## Transcription factor A, mitochondrial (TFAM) in Felis catus

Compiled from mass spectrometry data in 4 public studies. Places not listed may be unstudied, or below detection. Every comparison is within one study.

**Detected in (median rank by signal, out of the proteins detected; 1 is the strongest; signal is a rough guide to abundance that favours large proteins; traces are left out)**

  oocytes | no. 720 of 3200 (1 study)
  skeletal muscle | no. 620 of 2100 (1 study)
  brain | no. 600 of 1300 (1 study)
  renal cortex | no. 1000 of 2600 (1 study)
  renal medulla | no. 1200 of 2400 (1 study)